## Histone-lysine N-methyltransferase KMT5C (Kmt5c), Mus musculus

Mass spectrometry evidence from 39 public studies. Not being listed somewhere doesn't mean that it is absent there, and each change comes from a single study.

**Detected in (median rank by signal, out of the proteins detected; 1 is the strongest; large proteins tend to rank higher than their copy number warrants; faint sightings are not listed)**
- retina — rank 1700 of 5300 (4 studies, 1000 to 3800)
- bone marrow inflammatory monocytes — rank 2200 of 6700 (1 study)
- intestinal crypts — rank 2000 of 4100 (1 study)
- neural retina — rank 2600 of 6200 (2 studies, 1800 to 3400)
- pluripotent stem cells — rank 2800 of 7000 (1 study)
- Th17 cells — rank 3000 of 6000 (1 study)
- naive CD4+ T cells — rank 3000 of 4500 (1 study)
- MIN6 cells — rank 4100 of 8300 (1 study)
- B cells — rank 3800 of 6800 (2 studies, 3400 to 4200)
- CD4+ T cells — rank 4100 of 7200 (2 studies)
- kidney — rank 4000 of 6800 (1 study)
- blood myeloid cells — rank 3800 of 6000 (1 study)
- Th2 cells — rank 4300 of 7100 (1 study)
- neural progenitor cells — rank 4100 of 6300 (1 study)
- embryonic stem cells — rank 4600 of 7700 (2 studies, 4500 to 4700)
- T cells — rank 4900 of 7400 (1 study)
- thymus — rank 5100 of 8000 (1 study)
- lymph node T cells — rank 4900 of 7000 (1 study)
- spinal cord macrophages — rank 5400 of 8400 (1 study)
- IMG microglial cells — rank 5100 of 7300 (1 study)
- anterior presomitic mesoderm — rank 5200 of 7500 (1 study)
- posterior presomitic mesoderm — rank 5300 of 7800 (1 study)
- somites — rank 5200 of 7500 (1 study)
- blood progenitor cells — rank 5700 of 8300 (1 study)
- testis — rank 6000 of 8600 (1 study)

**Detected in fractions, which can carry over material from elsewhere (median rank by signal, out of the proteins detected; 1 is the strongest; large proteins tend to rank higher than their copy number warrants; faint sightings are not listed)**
- pluripotent stem cells, chromatin — rank 1200 of 5600 (1 study)
- embryonic stem cells, chromatin — rank 2100 of 7900 (1 study)

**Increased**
- Myc knockout vs control [splenic follicular B cells from mice, sorted and activated in culture with anti-IgM and IL-4 for 24 h]: 1.6-fold (n=3)
- rapamycin vs no rapamycin, both with anti-IgM + anti-CD40 + IL-4 [primary B cells from mouse lymph nodes, activated in culture]: 2.8-fold (n=3)
- 2i + LIF medium vs serum + LIF medium [chromatin purified by SPACE from 46C mouse embryonic stem cells]: 2.6-fold (n=2)

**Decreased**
- LPS + IL-4 stimulation vs naive [primary B cells from mouse lymph nodes, activated in culture]: 6-fold (n=3)
- activated vs naive [primary B cells from mouse lymph nodes]: 54-fold (n=3)
- anti-IgM + anti-CD40 + IL-4 (40 h) vs naive [B cells purified from lymph nodes of adult C57BL/6 mice]: 19-fold (n=3)
- CD3/CD28 stimulation for 48 h vs not stimulated, Foxk1 knockout [CD8+ T cells from wild-type mice]: 1.8-fold (n=4)
- DSS colitis day 80 vs healthy [decellularized extracellular matrix of colon from mice]: 2.5-fold (n=5)
- 48 h of epiblast-like cell induction vs untreated [mouse embryonic stem cells (E14TG2a) differentiated towards epiblast-like cells]: 1.8-fold (n=4)
- LPS (24 h) vs untreated, in wild type cells [immortalized adult-derived mouse microglial (IMG) cells]: 2.1-fold (n=3)
- early pachytene vs zygotene spermatocytes [sorted male germ cells from mouse testis]: 3-fold (n=3)
- 4 weeks vs 1 week of age [spleen of C57BL/6J mice]: 3.2-fold (n=10)

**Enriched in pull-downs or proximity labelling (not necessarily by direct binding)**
- H3K9me3-targeted ProtA-Turbo vs IgG-targeted control, in Suv39h wild-type cells [streptavidin pull-downs after antibody-targeted ProtA-Turbo biotinylation in mouse embryonic stem cells]: 13-fold (n=2)
- H3K9me3-targeted ProtA-Turbo vs IgG-targeted control, in Suv39h1/2 double knockout cells [streptavidin pull-downs after antibody-targeted ProtA-Turbo biotinylation in mouse embryonic stem cells]: 8.6-fold (n=3)